== Drosophila melanogaster Drice (Caspase drICE) ==

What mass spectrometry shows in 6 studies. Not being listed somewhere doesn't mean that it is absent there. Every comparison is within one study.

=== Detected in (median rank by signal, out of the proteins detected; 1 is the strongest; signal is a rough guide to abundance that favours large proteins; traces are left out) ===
- preblastoderm embryo extract: no. 1000 of 2500 (1 study)
- midgut: no. 1700 of 2400 (1 study)
- S2R+ cells: no. 2400 of 4200 (1 study)
- head: no. 3900 of 6200 (2 studies, 3100 to 4700)

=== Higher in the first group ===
- P. entomophila infection (6 h) vs uninfected, in dissected guts of adult male Drosophila melanogaster: 2.5× (n=5)
- P. entomophila infection (16 h) vs uninfected, in dissected guts of adult male Drosophila melanogaster: 1.9× (n=5)
- Fl(2)d knockdown vs lacZ control knockdown, in Drosophila S2R+ cells: 1.9× (n=4)